**FAM180A Protein FAM180A in Homo sapiens**

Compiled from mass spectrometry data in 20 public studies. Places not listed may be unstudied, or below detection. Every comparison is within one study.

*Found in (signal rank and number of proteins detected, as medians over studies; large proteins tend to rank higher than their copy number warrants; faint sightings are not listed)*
inner annulus fibrosus [no. 470 of 970 (1 study)]
aortic valve [no. 1200 of 3800 (1 study)]
NP/inner annulus fibrosus [no. 660 of 990 (1 study)]
carotid atherosclerotic plaque [no. 1500 of 4400 (1 study)]
outer annulus fibrosus [no. 950 of 1500 (1 study)]
occipital artery [no. 1700 of 4200 (1 study)]
temporal artery [no. 2100 of 4200 (1 study)]
meninges [no. 2000 of 3100 (1 study)]
skin fibroblasts [no. 3100 of 5700 (3 studies, 2000 to 3400)]
thoracic aorta [no. 3600 of 6800 (1 study)]
cultured adipocytes [no. 3500 of 6000 (1 study)]
1BR3-hTERT cells [no. 4300 of 7400 (1 study)]
liver spheroids [no. 3900 of 5900 (1 study)]
1321N1 cells [no. 6500 of 11000 (1 study)]

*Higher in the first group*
human 1BR3-hTERT immortalized fibroblasts; 6 Gy irradiation (48 h) vs untreated, in PBRM1 knockout cells: 1.5× (n=2)
human ASC/TERT1 adipose-derived mesenchymal stem cells carrying an empty vector; osteogenic induction for 14 days vs growth medium (day 0), mock control cells: 1.9× (n=3)

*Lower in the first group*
concentrated conditioned medium of human bone marrow-derived multipotent stromal cells cultured in serum-free medium; CHIR99021 vs untreated: 1.6× (n=4)
normal human dermal fibroblasts cultured in vitro; conversion into adipocyte-like cells vs non-converted fibroblasts: 2.7× (n=6)
human gingival fibroblasts cultured in vitro; HSV-1 infection 72 h vs 0 h: 1.7× (n=3)
human induced pluripotent stem cells 201B7 vs human dermal fibroblasts HDF1388 in culture; iPSC 201B7 vs parental dermal fibroblasts: quantified only in Fibroblasts (n=3)

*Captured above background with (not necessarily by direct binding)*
primary high-grade serous ovarian cancer cells derived from patient ascites and cultured ex vivo; 3D spheres enriched for cancer stem cells vs adherent 2D culture: 2.4× (n=10)

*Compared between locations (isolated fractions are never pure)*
Homo sapiens; cultured fibroblasts vs cultured keratinocytes: quantified only in fibroblasts (n=5)